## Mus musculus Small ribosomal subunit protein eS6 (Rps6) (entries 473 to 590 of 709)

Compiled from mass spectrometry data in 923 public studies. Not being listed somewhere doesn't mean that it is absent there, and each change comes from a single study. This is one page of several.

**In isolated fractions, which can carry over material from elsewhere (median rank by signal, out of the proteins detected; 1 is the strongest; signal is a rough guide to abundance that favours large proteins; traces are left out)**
• spinal cord, insoluble fraction  #560 of 3800 (1 study)
• B16-F10 cells, extracellular vesicles  #350 of 1400 (2 studies, 330 to 360)
• heart left ventricle, soluble fraction  #570 of 3800 (1 study)
• cerebral cortex, synaptosomes  #830 of 8100 (1 study)
• early differentiated embryonic stem cells, chromatin  #620 of 4200 (1 study)
• bone marrow-derived macrophages, culture medium  #330 of 1200 (1 study)
• hippocampus, P2 membrane fraction  #530 of 2900 (1 study)
• hippocampus, autophagic vesicles  #460 of 1800 (1 study)
• B16-F1R2 cells, extracellular vesicles  #430 of 1500 (1 study)
• embryonic fibroblasts, chromatin gradient fraction 4  #480 of 1900 (1 study)
• dental epithelium, nucleus  #500 of 2000 (1 study)
• brain microvessels, microvascular fragments  #1100 of 9100 (1 study)
• forebrain excitatory neurons, nucleus  #540 of 2100 (1 study)
• heart, mitochondria  #650 of 3000 (1 study)
• 9091 pancreatic cancer cells, culture medium  #650 of 2700 (1 study)
• heart, membranes  #770 of 3800 (2 studies, 300 to 1200)
• 8661 pancreatic cancer cells, culture medium  #650 of 2600 (1 study)
• liver, extracellular matrix  #700 of 2800 (1 study)
• intestinal organoids, mitochondria  #710 of 2700 (1 study)
• striatum, synaptosomes  #1200 of 7800 (1 study)
• astrocytes, culture medium  #870 of 3400 (1 study)
• RAW264.7 cells, phagosomes  #800 of 2800 (1 study)
• primary myoblasts, cytoplasm  #960 of 3800 (1 study)

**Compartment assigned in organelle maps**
• ribosome  kidney, liver, tibialis anterior muscle

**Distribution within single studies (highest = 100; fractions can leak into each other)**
• blastocyst 100, morula 23, germinal vesicle oocytes 11, metaphase II oocytes 10, down to 4-cell embryo 2
• left ventricle 100, right ventricle 91, left atrium 51, right atrium 46
• spleen 100, liver 87, kidney 56, lung 54, down to cerebellum 41
• liver 100, kidney 41, brain 20
• thymus 100, spleen 75, lung 20, kidney 14
• blastocyst 100, morula 68, 8-cell embryo 43, late 1-cell embryo 34, down to late 2-cell embryo 23
• liver 100, kidney 54, brain 35
• spleen 100, bone marrow 92, small intestine 70, stomach 61, down to brain 23
• paw skin 100, dorsal root ganglion 68, sciatic nerve 22, dorsal spinal cord 20
• fractions of neural stem cells: cytosol 100, whole 51, nucleus 22
• fractions of 4T1 cells: 2800 g pellet 100, small extracellular vesicles 94, large extracellular vesicles 61, blebbisomes 8, down to motile vesicles 2

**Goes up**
• mouse oocytes and preimplantation embryos | 8-cell embryo vs 4-cell embryo | 1.8× (n=3)
• aorta arch of adult male Ldlr-/- mice | high-fat diet vs normal chow diet | 1.7× (n=5)
• aorta segments of adult male Ldlr-/- mice | angiotensin II infusion vs saline | 1.7× (n=48)
• primary B cells from mouse lymph nodes, activated in culture | LPS + IL-4 stimulation vs naive | 2.2× (n=3)
• primary B cells from mouse lymph nodes | activated vs naive | 4.2× (n=3)
• CD19+ B cells sorted from lymph nodes of adult C57BL/6 mice | LPS and IL-4 (24 h) vs naive | 3.4× (n=3)
• B cells purified from lymph nodes of adult C57BL/6 mice | anti-CD40 (40 h) vs naive | 1.9× (n=3)
• B cells purified from lymph nodes of adult C57BL/6 mice | anti-CD40 + IL-4 (40 h) vs naive | 2.2× (n=3)
• B cells purified from lymph nodes of adult C57BL/6 mice | anti-IgM (40 h) vs naive | 3.4× (n=3)
• B cells purified from lymph nodes of adult C57BL/6 mice | anti-IgM + anti-CD40 (40 h) vs naive | 3.6× (n=3); this study has 2 more such comparisons
• blastocysts from C57BL/6J female x PWK/PhJ male mice, cultured in vitro from 8-cell embryos vs full-grown oocytes of C57BL/6J female mice | blastocyst vs full-grown oocyte | 4.3× (n=2)
• single pre-implantation mouse embryos | mTOR inhibitor (2 days) vs normal E4.5 | 1.7× (n=5)
• cerebellum of adult mice | insulin glargine vs vehicle, in Atm knockout | 1.6× (n=3)
• decellularized extracellular matrix of colon from mice | DSS colitis day 80 vs healthy | 1.9× (n=5)
• corpus callosum of mice | lysolecithin lesion at 7 dpi vs no injection | 1.7× (n=4)
• ribosome-associated proteins enriched by RAPIDASH from mouse E14 embryonic stem cells vs ribosome-containing sucrose cushion pellet from mouse E14 embryonic stem cells | RAPIDASH eluate vs sucrose cushion pellet | 2.1× (n=3)
• epididymal visceral white adipose tissue of mice | 4 weeks high-fat diet then 4 weeks chow vs 8 weeks regular chow | 2.2× (n=5)
• medium conditioned for 24 h by gonadal white adipose tissue adipocytes from high-fat-diet-fed mice | medium from Atg7 knockout adipocytes vs medium from wild type adipocytes, both on high-fat diet | 1.6× (n=4)
• heart tissue of mice | heterozygous Chchd10 mutant knock-in vs wild type | 1.4× (n=4)
• intestinal epithelial cells isolated from the colon of mice | wild-type Citrobacter rodentium infection vs uninfected | 1.4× (n=2)
• mitochondria isolated from liver of adult C3H/HeJ mice | DEN-induced tumor vs saline-treated liver | 1.5× (n=8)
• mitochondria isolated from liver of adult C3H/HeJ mice | DEN-induced tumor vs nontumor tissue of DEN-treated mice | 1.7× (n=9)
• liver of 1-year-old mice | Fbxl4 knockout vs wild type | 1.5× (n=3)
• mouse oocytes and preimplantation embryos | morula vs 8-cell embryo | 1.5× (n=3)
• naive CD4+ T cells purified from spleens of mice | 24 h activation with anti-CD3/CD28 vs resting, young mice | 1.9× (n=3)
• primary hepatocytes isolated from liver of adult male C57BL/6NTac mice and 2D-cultured vs liver of adult male C57BL/6NTac mice | 24 h 2D culture of primary hepatocytes vs whole liver | 2.5× (n=8)
• serum-free conditioned medium of mouse RAW264.7 macrophage cells | DMXAA (4 h) vs DMSO | 2× (n=3)
• right ventricle of mice | Pkp2 conditional knockout vs control | 1.3× (n=5)
• synaptic membrane fraction from striatum of mice | glutamatergic neuron-specific Fbxo7 knockout vs wild type | 1.6× (n=3)
• superior mesenteric artery of 14-week-old mice | smooth muscle-specific LRP1 knockout vs wild type | 1.9× (n=4)
• tears of adult female mice | corneal abrasion (18 h) vs basal, in Pax6+/+ mice | 1.6× (n=5)

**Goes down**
• conditioned medium of lethally irradiated mouse 3T3-J2 fibroblast feeder cells | low-quality vs standard-quality feeder layer, medium at 16 h | 1.8× (n=3)
• secreted proteins in concentrated culture supernatant of mouse 9091 pancreatic cancer cells | trametinib plus nintedanib (3 days) vs untreated | 1.7× (n=3)
• secreted proteins in concentrated culture supernatant of mouse 9091 pancreatic cancer cells | trametinib plus nintedanib (7 days) vs untreated | 1.8× (n=3)
• primary B cells from mouse lymph nodes | MYCi361 vs untreated, both activated | 1.6× (n=3)
• brain of C57BL/6J mice | 4 weeks vs 1 week of age | 1.7× (n=9)
• cortical membrane fraction of female B6C3F1/J mice, reconstituted in peptidiscs | APP transgenic vs wild type, both vehicle-treated | 1.9× (n=3)
• cultured mouse cells with mutant ZNG1 vs cultured mouse cells with wild-type ZNG1 | ZNG1 mutant vs wild type, both with Beng50 | 1.6× (n=4)
• chromatin purified by SPACE from 46C mouse embryonic stem cells | 2i + LIF medium vs serum + LIF medium | 1.5× (n=2)
• neutrophils differentiated from mouse Hoxb8 cells for 4 days vs mouse Hoxb8 cell-derived progenitors, before differentiation | day 4 neutrophils vs day 0 progenitors, control cells | 2.3× (n=3)
• mouse oocytes and preimplantation embryos | late 2-cell embryo vs late 1-cell embryo | 1.5× (n=3)
• whole lenses of postnatal day 30 C57BL/6J mice vs whole lenses of postnatal day 1 C57BL/6J mice | postnatal day 30 vs postnatal day 1, wild type | 1.3× (n=3)
• liver of mice | high-fat diet vs normal chow diet | 1.8× (n=8)
• quiescent primary lung fibroblasts from mice, grown to confluence in culture | 32 °C vs 37 °C, both in 350 mOsm/l medium | 1.5× (n=2)
• mouse lung tumor-derived cells expressing Eml4-Alk variant 3 | lorlatinib vs DMSO | 1.6× (n=4)
• matrix vesicles isolated from extracellular matrix of MC3T3-E1 mouse osteoblast cultures | day 21 vs day 7 of osteogenic differentiation | 1.6× (n=3)
• neocortex lysate of CD-1 mice | E15.5 vs E14 | 1.7× (n=3)
• tibialis anterior skeletal muscle of adult mice | p300/CBP double knockout (day 5) vs wild type | 1.3× (n=3)

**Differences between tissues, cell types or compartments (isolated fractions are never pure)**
• extracellular vesicles from mouse 4T1 breast cancer cells | MoVes vs small EVs | 48× lower (n=3)
• extracellular vesicles from mouse 4T1 breast cancer cells | MoVes vs large EVs | 41× lower (n=3)
• Mus musculus brain | MDVs vs parental mitochondria, PINK1 wild-type | 5.9× higher (n=3)
• Mus musculus brain | MDVs vs parental mitochondria, PINK1 knockout | 6.2× higher (n=3)
• Mus musculus | brain capillary fraction vs whole brain lysate | 1.8× higher (n=4)
• Mus musculus | dorsal spinal cord vs dorsal root ganglia | 3.2× lower (n=6)
• Mus musculus | kidney vs brain | 2× higher (n=2)
• Mus musculus | kidney vs brain | 1.5× higher (n=2)
• Mus musculus nuclear extract | kidney vs liver, ZT4 | 3.2× lower (n=3)
• Mus musculus nuclear extract | kidney vs liver, ZT7 | 3.6× lower (n=3)
• heart tissue of mice | left atrium vs left ventricle | 1.9× lower (n=3)
• Mus musculus | liver vs kidney | 1.6× higher (n=4)
• Mus musculus | liver vs brain | 5× higher (n=2)
• Mus musculus | liver vs brain | 2.8× higher (n=2)
• Mus musculus nuclear extract | lung vs liver, ZT7 | 5.7× lower (n=3)
• mouse neural stem cells | nucleus vs whole cell input | 2.4× lower (n=4)
• mouse neural stem cells | nucleus vs cytosol | 4.7× lower (n=4)
• heart tissue of mice | right atrium vs right ventricle | 2× lower (n=3)
• Mus musculus T-cell blasts | TIS vs parental cell lysate | 1.7× lower (n=3)
• Mus musculus T-cell blasts | TIS vs parental cell lysate | 2.3× lower (n=3)

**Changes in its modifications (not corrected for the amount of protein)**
• S235 phosphorylation (P62754): 3T3-L1 adipocytes differentiated in culture from fibroblasts | insulin stimulation vs no insulin, both untreated | 53× higher (n=4)
• S235 phosphorylation (P62754): mouse 3T3-L1 adipocytes differentiated in culture | insulin (100 nM, 10 min) vs no insulin, in control cells | 85× higher (n=6)
• S235 phosphorylation (P62754): mouse 3T3-L1 adipocytes differentiated in culture | insulin (100 nM, 10 min) vs no insulin, in chronic insulin-treated cells | 23× higher (n=4)
• S235 phosphorylation (P62754): mouse 3T3-L1 adipocytes differentiated in culture | insulin (100 nM, 10 min) vs no insulin, in dexamethasone-treated cells | 26× higher (n=4)
• S235 phosphorylation (P62754): mouse 3T3-L1 adipocytes differentiated in culture | insulin (100 nM, 10 min) vs no insulin, in TNF-treated cells | 91× higher (n=4); this study has 5 more such comparisons
• S235 phosphorylation (P62754): mouse Ba/F3 pro-B cells expressing JAK2 | JAK2 V617F vs wild-type JAK2, both untreated | 19× higher (n=4)
• S235 phosphorylation (P62754): mouse Ba/F3 pro-B cells expressing JAK2 | EPO vs untreated, wild-type JAK2 | 9.5× higher (n=4)
• S235 phosphorylation (P62754): mouse Ba/F3 pro-B cells expressing JAK2 | ruxolitinib and EPO vs EPO alone, wild-type JAK2 | 12× lower (n=4)
• S235 phosphorylation (P62754): mouse Ba/F3 pro-B cells expressing JAK2 V617F | Ybx1 shRNA knockdown vs non-targeting shRNA | 1.7× higher (n=4)
• S235 phosphorylation (P62754): mouse Ba/F3 cells expressing FLT3-ITD with the insertion in the tyrosine kinase domain | quizartinib (24 h) vs untreated | 9.7× lower (n=4)
• S235 phosphorylation (P62754): ULK1/ULK2 double knockout mouse embryonic fibroblasts | HBSS starvation (1 h) vs fed DMEM, in ULK1-re-expressing cells | 23× lower (n=5)
• S235 phosphorylation (P62754): embryonic hearts of E13.5 mice | Dp1Tyb (three Dyrk1a copies) vs Dp1Tyb with Dyrk1a reduced to two copies | 1.5× lower (n=5)
• S235 phosphorylation (P62754): mouse embryonic stem cells (E14TG2a) differentiated towards epiblast-like cells | 30 min of epiblast-like cell induction vs untreated | 310× higher (n=4)
• S235 phosphorylation (P62754): mouse embryonic stem cells (E14TG2a) differentiated towards epiblast-like cells | 6 h of epiblast-like cell induction vs untreated | 520× higher (n=4)
• S235 phosphorylation (P62754): mouse embryonic stem cells (E14TG2a) differentiated towards epiblast-like cells | 24 h of epiblast-like cell induction vs untreated | 250× higher (n=4)